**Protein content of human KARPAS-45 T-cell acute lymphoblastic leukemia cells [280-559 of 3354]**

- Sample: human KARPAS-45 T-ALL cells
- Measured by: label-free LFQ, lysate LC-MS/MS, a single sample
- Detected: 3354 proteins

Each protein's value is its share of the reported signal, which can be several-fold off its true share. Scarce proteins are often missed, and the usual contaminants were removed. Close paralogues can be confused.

- DUT (Deoxyuridine 5'-triphosphate nucleotidohydrolase, mitochondrial) | 640 ppm
- HDAC1 (Histone deacetylase 1) | 630 ppm
- PRKCSH (Glucosidase 2 subunit beta) | 620 ppm
- CBX3 (Chromobox protein homolog 3) | 620 ppm
- EPB41L2 (Band 4.1-like protein 2) | 620 ppm
- C1QBP (Complement component 1 Q subcomponent-binding protein, mitochondrial) | 620 ppm
- EIF2S3/EIF2S3B (Eukaryotic translation initiation factor 2 subunit 3) | 620 ppm
- PPP1CA (Serine/threonine-protein phosphatase PP1-alpha catalytic subunit) | 620 ppm
- PDIA6 (Protein disulfide-isomerase A6) | 610 ppm
- PHB1 (Prohibitin 1) | 610 ppm
- TFRC (Transferrin receptor protein 1) | 610 ppm
- RPL13 (Large ribosomal subunit protein eL13) | 610 ppm
- RUVBL1 (RuvB-like 1) | 610 ppm
- AKR1B1/AKR1B15 (Aldo-keto reductase family 1 member B1) | 600 ppm
- FBL (rRNA 2'-O-methyltransferase fibrillarin) | 600 ppm
- RUVBL2 (RuvB-like 2) | 600 ppm
- DARS1 (Aspartate--tRNA ligase, cytoplasmic) | 600 ppm
- CAT (Catalase) | 600 ppm
- KPNA2 (Importin subunit alpha-1) | 590 ppm
- HADH (Hydroxyacyl-coenzyme A dehydrogenase, mitochondrial) | 590 ppm
- VDAC3 (Non-selective voltage-gated ion channel VDAC3) | 590 ppm
- IGF2R (Cation-independent mannose-6-phosphate receptor) | 590 ppm
- EEF1B2 (Elongation factor 1-beta) | 590 ppm
- CORO1A (Coronin-1A) | 580 ppm
- CAD/CPS1 (Multifunctional protein CAD) | 580 ppm
- SET (Protein SET) | 580 ppm
- CRABP1 (Cellular retinoic acid-binding protein 1) | 580 ppm
- SRSF6 (Serine/arginine-rich splicing factor 6) | 580 ppm
- PSMD1 (26S proteasome non-ATPase regulatory subunit 1) | 580 ppm
- NUMA1 (Nuclear mitotic apparatus protein 1) | 580 ppm
- SNRPF (Small nuclear ribonucleoprotein F) | 580 ppm
- HSP90AB2P (Putative heat shock protein HSP 90-beta 2) | 580 ppm
- RPS6 (Small ribosomal subunit protein eS6) | 580 ppm
- GNB1/GNB3 (Guanine nucleotide-binding protein G(I)/G(S)/G(T) subunit beta-1) | 580 ppm
- PSMA7/PSMA8 (Proteasome subunit alpha type-7) | 570 ppm
- SMARCC1 (SWI/SNF complex subunit SMARCC1) | 570 ppm
- DDX3X/DDX4 (ATP-dependent RNA helicase DDX3X) | 570 ppm
- RPL10A (Large ribosomal subunit protein uL1) | 570 ppm
- RPL10/RPL10L (Large ribosomal subunit protein uL16) | 570 ppm
- BUB3 (Mitotic checkpoint protein BUB3) | 570 ppm
- CAPG (Macrophage-capping protein) | 560 ppm
- G6PD (Glucose-6-phosphate 1-dehydrogenase) | 560 ppm
- EIF3B (Eukaryotic translation initiation factor 3 subunit B) | 560 ppm
- SNRPD3 (Small nuclear ribonucleoprotein Sm D3) | 560 ppm
- PSMA6 (Proteasome subunit alpha type-6) | 560 ppm
- SF3A1 (Splicing factor 3A subunit 1) | 550 ppm
- LCK (Tyrosine-protein kinase Lck) | 550 ppm
- HSD17B10 (3-hydroxyacyl-CoA dehydrogenase type-2) | 550 ppm
- TPR (Nucleoprotein TPR) | 550 ppm
- DDX6 (Probable ATP-dependent RNA helicase DDX6) | 550 ppm
- NUTF2 (Nuclear transport factor 2) | 550 ppm
- EIF3A (Eukaryotic translation initiation factor 3 subunit A) | 540 ppm
- NHERF1 (Na(+)/H(+) exchange regulatory cofactor NHE-RF1) | 540 ppm
- SAE1 (SUMO-activating enzyme subunit 1) | 540 ppm
- GLO1 (Lactoylglutathione lyase) | 540 ppm
- RPL9 (Large ribosomal subunit protein uL6) | 530 ppm
- DDB1 (DNA damage-binding protein 1) | 530 ppm
- SEPTIN6 (Septin-6) | 530 ppm
- APEX1 (DNA repair nuclease/redox regulator APEX1) | 530 ppm
- RPS9 (Small ribosomal subunit protein uS4) | 530 ppm
- EIF2S1 (Eukaryotic translation initiation factor 2 subunit 1) | 520 ppm
- PSMA1 (Proteasome subunit alpha type-1) | 520 ppm
- HNRNPDL (Heterogeneous nuclear ribonucleoprotein D-like) | 520 ppm
- ANP32E (Acidic leucine-rich nuclear phosphoprotein 32 family member E) | 520 ppm
- CCAR2 (Cell cycle and apoptosis regulator protein 2) | 510 ppm
- ACTR3/ACTR3B/ACTR3C (Actin-related protein 3) | 510 ppm
- SMC3 (Structural maintenance of chromosomes protein 3) | 510 ppm
- RPS19 (Small ribosomal subunit protein eS19) | 510 ppm
- RPL17 (Large ribosomal subunit protein uL22) | 510 ppm
- SNRPD2 (Small nuclear ribonucleoprotein Sm D2) | 500 ppm
- ACO2 (Aconitate hydratase, mitochondrial) | 500 ppm
- ATP5PO (ATP synthase peripheral stalk subunit OSCP, mitochondrial) | 500 ppm
- GNAI2 (Guanine nucleotide-binding protein G(i) subunit alpha-2) | 500 ppm
- IARS1 (Isoleucine--tRNA ligase, cytoplasmic) | 500 ppm
- RBM14 (RNA-binding protein 14) | 500 ppm
- MTPN (Myotrophin) | 500 ppm
- RPL21 (Large ribosomal subunit protein eL21) | 500 ppm
- PFAS (Phosphoribosylformylglycinamidine synthase) | 500 ppm
- DBN1 (Drebrin) | 490 ppm
- SEPTIN7/SEPTIN14 (Septin-7) | 490 ppm
- UBE2N/UBE2NL (Ubiquitin-conjugating enzyme E2 N) | 490 ppm
- LUC7L2 (Putative RNA-binding protein Luc7-like 2) | 490 ppm
- KIF5B (Kinesin-1 heavy chain) | 490 ppm
- SLC25A3 (Solute carrier family 25 member 3) | 490 ppm
- CBX1 (Chromobox protein homolog 1) | 480 ppm
- SRP9 (Signal recognition particle 9 kDa protein) | 480 ppm
- FEN1 (Flap endonuclease 1) | 480 ppm
- ECH1 (Delta(3,5)-Delta(2,4)-dienoyl-CoA isomerase, mitochondrial) | 480 ppm
- U2AF2 (Splicing factor U2AF 65 kDa subunit) | 480 ppm
- NUDT21 (Cleavage and polyadenylation specificity factor subunit 5) | 480 ppm
- BOLA2 (BolA-like protein 2) | 480 ppm
- UBA2 (SUMO-activating enzyme subunit 2) | 480 ppm
- NACA/NACA4P (Nascent polypeptide-associated complex subunit alpha) | 480 ppm
- IMMT (MICOS complex subunit MIC60) | 480 ppm
- COPA (Coatomer subunit alpha) | 470 ppm
- SNRPB (Small nuclear ribonucleoprotein-associated proteins B and B') | 470 ppm
- CDK6 (Cyclin-dependent kinase 6) | 470 ppm
- USP5 (Ubiquitin carboxyl-terminal hydrolase 5) | 470 ppm
- SMC2 (Structural maintenance of chromosomes protein 2) | 470 ppm
- SRSF2 (Serine/arginine-rich splicing factor 2) | 470 ppm
- RPN1 (Dolichyl-diphosphooligosaccharide--protein glycosyltransferase subunit 1) | 470 ppm
- RPS11 (Small ribosomal subunit protein uS17) | 470 ppm
- KARS1 (Lysine--tRNA ligase) | 470 ppm
- DDX1 (ATP-dependent RNA helicase DDX1) | 470 ppm
- HNRNPUL2 (Heterogeneous nuclear ribonucleoprotein U-like protein 2) | 470 ppm
- TOP1 (DNA topoisomerase 1) | 460 ppm
- SNRNP70 (U1 small nuclear ribonucleoprotein 70 kDa) | 460 ppm
- FLNB (Filamin-B) | 460 ppm
- AIP (AH receptor-interacting protein) | 460 ppm
- SAFB (Scaffold attachment factor B1) | 460 ppm
- HADHA (Trifunctional enzyme subunit alpha, mitochondrial) | 460 ppm
- ACTR1A (Alpha-centractin) | 460 ppm
- RTCB (RNA-splicing ligase RtcB homolog) | 460 ppm
- RPA1 (Replication protein A 70 kDa DNA-binding subunit) | 460 ppm
- EWSR1 (RNA-binding protein EWS) | 460 ppm
- HDGF (Hepatoma-derived growth factor) | 460 ppm
- HNRNPH3 (Heterogeneous nuclear ribonucleoprotein H3) | 460 ppm
- CTPS1 (CTP synthase 1) | 460 ppm
- H2AC6/H2AC25/H2AC4 (Histone H2A type 1-C) | 460 ppm
- SEPTIN2 (Septin-2) | 460 ppm
- RPS14 (Small ribosomal subunit protein uS11) | 450 ppm
- RAB11B/RAB11A/RAB25 (Ras-related protein Rab-11B) | 450 ppm
- ADH5 (Alcohol dehydrogenase class-3) | 450 ppm
- RPS25 (Small ribosomal subunit protein eS25) | 450 ppm
- EIF4H (Eukaryotic translation initiation factor 4H) | 450 ppm
- SLC3A2 (Amino acid transporter heavy chain SLC3A2) | 450 ppm
- GOLGA3 (Golgin subfamily A member 3) | 450 ppm
- STRAP (Serine-threonine kinase receptor-associated protein) | 450 ppm
- RPS13 (Small ribosomal subunit protein uS15) | 450 ppm
- EIF3C (Eukaryotic translation initiation factor 3 subunit C) | 450 ppm
- BANF1 (Barrier-to-autointegration factor) | 440 ppm
- PSMC2 (26S proteasome regulatory subunit 7) | 440 ppm
- ANP32B (Acidic leucine-rich nuclear phosphoprotein 32 family member B) | 440 ppm
- PCMT1 (Protein-L-isoaspartate(D-aspartate) O-methyltransferase) | 430 ppm
- ARPC1B (Actin-related protein 2/3 complex subunit 1B) | 430 ppm
- RPL7 (Large ribosomal subunit protein uL30) | 430 ppm
- RPS21 (Small ribosomal subunit protein eS21) | 430 ppm
- EIF3I (Eukaryotic translation initiation factor 3 subunit I) | 430 ppm
- SMC1A (Structural maintenance of chromosomes protein 1A) | 420 ppm
- CS (Citrate synthase, mitochondrial) | 420 ppm
- RALY (RNA-binding protein Raly) | 420 ppm
- PUF60 (Poly(U)-binding-splicing factor PUF60) | 420 ppm
- U2AF1/U2AF1L4 (Splicing factor U2AF 35 kDa subunit) | 420 ppm
- AK2 (Adenylate kinase 2, mitochondrial) | 420 ppm
- RPS20 (Small ribosomal subunit protein uS10) | 420 ppm
- SH3BGRL (Adapter SH3BGRL) | 420 ppm
- DEK (Protein DEK) | 410 ppm
- VAT1 (Synaptic vesicle membrane protein VAT-1 homolog) | 410 ppm
- SF3A3 (Splicing factor 3A subunit 3) | 410 ppm
- ACTR2 (Actin-related protein 2) | 410 ppm
- RPL32 (Large ribosomal subunit protein eL32) | 410 ppm
- UBE2I (SUMO-conjugating enzyme UBC9) | 410 ppm
- LMNB2 (Lamin-B2) | 410 ppm
- ACTN1/ACTN2 (Alpha-actinin-1) | 410 ppm
- USP14 (Ubiquitin carboxyl-terminal hydrolase 14) | 410 ppm
- PFKP (ATP-dependent 6-phosphofructokinase, platelet type) | 410 ppm
- ACIN1 (Apoptotic chromatin condensation inducer in the nucleus) | 400 ppm
- SNU13 (NHP2-like protein 1) | 400 ppm
- XPO1 (Exportin-1) | 400 ppm
- YWHAH (14-3-3 protein eta) | 400 ppm
- RPS16 (Small ribosomal subunit protein uS9) | 400 ppm
- HSD17B4 (Peroxisomal multifunctional enzyme type 2) | 400 ppm
- PSMD11 (26S proteasome non-ATPase regulatory subunit 11) | 400 ppm
- GFPT1 (Glutamine--fructose-6-phosphate aminotransferase [isomerizing] 1) | 400 ppm
- PSME2 (Proteasome activator complex subunit 2) | 400 ppm
- RBM39 (RNA-binding protein 39) | 400 ppm
- SRRM2 (Serine/arginine repetitive matrix protein 2) | 400 ppm
- NARS1 (Asparagine--tRNA ligase, cytoplasmic) | 400 ppm
- SRI (Sorcin) | 400 ppm
- DDX39A (ATP-dependent RNA helicase DDX39A) | 400 ppm
- OLA1 (Obg-like ATPase 1) | 390 ppm
- PSMC5 (26S proteasome regulatory subunit 8) | 390 ppm
- NNT (NAD(P) transhydrogenase, mitochondrial) | 390 ppm
- PRPS2 (Ribose-phosphate pyrophosphokinase 2) | 390 ppm
- GSPT1 (Eukaryotic peptide chain release factor GTP-binding subunit ERF3A) | 390 ppm
- THRAP3 (Thyroid hormone receptor-associated protein 3) | 390 ppm
- RCC1 (Regulator of chromosome condensation) | 390 ppm
- DNAJA1 (DnaJ homolog subfamily A member 1) | 380 ppm
- RPL23 (Large ribosomal subunit protein uL14) | 380 ppm
- PHB2 (Prohibitin-2) | 380 ppm
- RPL8 (Large ribosomal subunit protein uL2) | 380 ppm
- PDCD6IP (Programmed cell death 6-interacting protein) | 380 ppm
- RBM3 (RNA-binding protein 3) | 380 ppm
- RRM1 (Ribonucleoside-diphosphate reductase large subunit) | 380 ppm
- ADAR (Double-stranded RNA-specific adenosine deaminase) | 380 ppm
- CDK1/CDK3/CDK15/… (Cyclin-dependent kinase 1) | 370 ppm
- ATP5PD (ATP synthase peripheral stalk subunit d, mitochondrial) | 370 ppm
- UQCRC1 (Cytochrome b-c1 complex subunit 1, mitochondrial) | 370 ppm
- PSMD13 (26S proteasome non-ATPase regulatory subunit 13) | 370 ppm
- SMARCA5 (SWI/SNF-related matrix-associated actin-dependent regulator of chromatin subfamily A member 5) | 370 ppm
- KHDRBS1/KHDRBS2 (KH domain-containing, RNA-binding, signal transduction-associated protein 1) | 370 ppm
- RPS15A (Small ribosomal subunit protein uS8) | 370 ppm
- RPL23A (Large ribosomal subunit protein uL23) | 370 ppm
- RNH1 (Ribonuclease inhibitor) | 360 ppm
- RPL11 (Large ribosomal subunit protein uL5) | 360 ppm
- SDHA (Succinate dehydrogenase [ubiquinone] flavoprotein subunit, mitochondrial) | 360 ppm
- PSMA4 (Proteasome subunit alpha type-4) | 360 ppm
- TXNL1 (Thioredoxin-like protein 1) | 360 ppm
- GARS1 (Glycine--tRNA ligase) | 360 ppm
- PAFAH1B3 (Platelet-activating factor acetylhydrolase IB subunit alpha1) | 360 ppm
- RPS26/RPS26P11 (Small ribosomal subunit protein eS26) | 360 ppm
- MTA2 (Metastasis-associated protein MTA2) | 360 ppm
- MAT2B (Methionine adenosyltransferase 2 subunit beta) | 360 ppm
- COPB1 (Coatomer subunit beta) | 350 ppm
- TUBA1A/TUBA3E (Tubulin alpha-1A chain) | 350 ppm
- PSMC1 (26S proteasome regulatory subunit 4) | 350 ppm
- EIF4G1/C7orf57 (Eukaryotic translation initiation factor 4 gamma 1) | 350 ppm
- DDX46 (Probable ATP-dependent RNA helicase DDX46) | 350 ppm
- PSPC1 (Paraspeckle component 1) | 350 ppm
- PAFAH1B1 (Platelet-activating factor acetylhydrolase IB subunit beta) | 350 ppm
- PSMB1 (Proteasome subunit beta type-1) | 350 ppm
- USP7 (Ubiquitin carboxyl-terminal hydrolase 7) | 350 ppm
- NAP1L4 (Nucleosome assembly protein 1-like 4) | 350 ppm
- LARS1 (Leucine--tRNA ligase, cytoplasmic) | 350 ppm
- EIF6 (Eukaryotic translation initiation factor 6) | 350 ppm
- AKR1A1 (Aldo-keto reductase family 1 member A1) | 350 ppm
- TPP2 (Tripeptidyl-peptidase 2) | 340 ppm
- RPL18A (Large ribosomal subunit protein eL20) | 340 ppm
- EVL (Ena/VASP-like protein) | 340 ppm
- COPB2 (Coatomer subunit beta') | 340 ppm
- MAGOHB (Protein mago nashi homolog 2) | 330 ppm
- PDS5A (Sister chromatid cohesion protein PDS5 homolog A) | 330 ppm
- RPL15 (Large ribosomal subunit protein eL15) | 330 ppm
- LZTFL1 (Leucine zipper transcription factor-like protein 1) | 330 ppm
- EIF3L (Eukaryotic translation initiation factor 3 subunit L) | 330 ppm
- ATXN10 (Ataxin-10) | 320 ppm
- MARS1 (Methionine--tRNA ligase, cytoplasmic) | 320 ppm
- SUMO2/SUMO4/SUMO3 (Small ubiquitin-related modifier 2) | 320 ppm
- RAB7A (Ras-related protein Rab-7a) | 320 ppm
- CAPRIN1 (Caprin-1) | 320 ppm
- OXCT1/OXCT2 (Succinyl-CoA:3-ketoacid coenzyme A transferase 1, mitochondrial) | 320 ppm
- RPS28 (Small ribosomal subunit protein eS28) | 320 ppm
- YWHAG (14-3-3 protein gamma) | 320 ppm
- HADHB (Trifunctional enzyme subunit beta, mitochondrial) | 320 ppm
- TCEA1 (Transcription elongation factor A protein 1) | 320 ppm
- RPL36 (Large ribosomal subunit protein eL36) | 320 ppm
- RAB1B/RAB1C (Ras-related protein Rab-1B) | 320 ppm
- RPL18 (Large ribosomal subunit protein eL18) | 320 ppm
- DYNLL2 (Dynein light chain 2, cytoplasmic) | 320 ppm
- SGTA (Small glutamine-rich tetratricopeptide repeat-containing protein alpha) | 320 ppm
- DECR1 (2,4-dienoyl-CoA reductase [(3E)-enoyl-CoA-producing], mitochondrial) | 310 ppm
- ACTL6A/ACTL6B (Actin-like protein 6A) | 310 ppm
- ATP5F1C (ATP synthase F(1) complex subunit gamma, mitochondrial) | 310 ppm
- SARNP (SAP domain-containing ribonucleoprotein) | 310 ppm
- HLA-A (HLA class I histocompatibility antigen, A alpha chain) | 310 ppm
- LIG1 (DNA ligase 1) | 310 ppm
- GMPS (GMP synthase [glutamine-hydrolyzing]) | 310 ppm
- UQCRC2 (Cytochrome b-c1 complex subunit 2, mitochondrial) | 310 ppm
- LAP3 (Cytosol aminopeptidase) | 310 ppm
- FDPS (Farnesyl pyrophosphate synthase) | 310 ppm
- PSMC4 (26S proteasome regulatory subunit 6B) | 310 ppm
- CSDE1 (Cold shock domain-containing protein E1) | 310 ppm
- DAZAP1 (DAZ-associated protein 1) | 310 ppm
- SRP14 (Signal recognition particle 14 kDa protein) | 300 ppm
- PSMB8 (Proteasome subunit beta type-8) | 300 ppm
- FH (Fumarate hydratase, mitochondrial) | 300 ppm
- SERPINB9 (Serpin B9) | 300 ppm
- RBM8A (RNA-binding protein 8A) | 300 ppm
- EIF3F (Eukaryotic translation initiation factor 3 subunit F) | 300 ppm
- EIF3E (Eukaryotic translation initiation factor 3 subunit E) | 300 ppm
- SMC4 (Structural maintenance of chromosomes protein 4) | 300 ppm
- RPL22 (Large ribosomal subunit protein eL22) | 300 ppm
- ERO1A/ERO1B (ERO1-like protein alpha) | 300 ppm
- HCFC1 (Host cell factor 1) | 300 ppm
- GTF2I/GTF2IRD2/GTF2IRD2B (General transcription factor II-I) | 300 ppm
- DPP3 (Dipeptidyl peptidase 3) | 300 ppm
- NPEPPS/NPEPPSL1 (Puromycin-sensitive aminopeptidase) | 290 ppm
- PSMA3 (Proteasome subunit alpha type-3) | 290 ppm
- PDLIM1 (PDZ and LIM domain protein 1) | 290 ppm
- IPO7 (Importin-7) | 290 ppm
- SRRT (Serrate RNA effector molecule homolog) | 290 ppm
- NUP93 (Nuclear pore complex protein Nup93) | 290 ppm
- ARPC2 (Actin-related protein 2/3 complex subunit 2) | 290 ppm
- ALDH18A1 (Delta-1-pyrroline-5-carboxylate synthase) | 290 ppm
- TARS1 (Threonine--tRNA ligase 1, cytoplasmic) | 290 ppm
- PSMC3 (26S proteasome regulatory subunit 6A) | 290 ppm
- NCAPD2 (Condensin complex subunit 1) | 290 ppm
- ELOC (Elongin-C) | 290 ppm
- DOCK2 (Dedicator of cytokinesis protein 2) | 290 ppm
- ATP5PB (ATP synthase peripheral stalk subunit b, mitochondrial) | 290 ppm